Helicobacter pylori ftnA – Bacterial non-heme ferritin

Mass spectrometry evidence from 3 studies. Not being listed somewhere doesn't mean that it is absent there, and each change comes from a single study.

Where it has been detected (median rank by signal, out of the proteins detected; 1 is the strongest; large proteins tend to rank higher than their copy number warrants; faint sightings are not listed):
* cultured cells [no. 63 of 1100 (3 studies, 2 to 170)]

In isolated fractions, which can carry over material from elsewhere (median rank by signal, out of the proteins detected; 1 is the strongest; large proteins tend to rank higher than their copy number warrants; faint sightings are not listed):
* cultured cells, shaving supernatant [no. 120 of 800 (1 study)]

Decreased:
* shaving supernatant of live Helicobacter pylori strain J99 cells | trypsin shaving vs no trypsin, 10 min, unfixed cells | 1.7× (n=4)
* shaving supernatant of live Helicobacter pylori strain J99 cells | trypsin shaving vs no trypsin, 30 min, unfixed cells | 1.7× (n=4)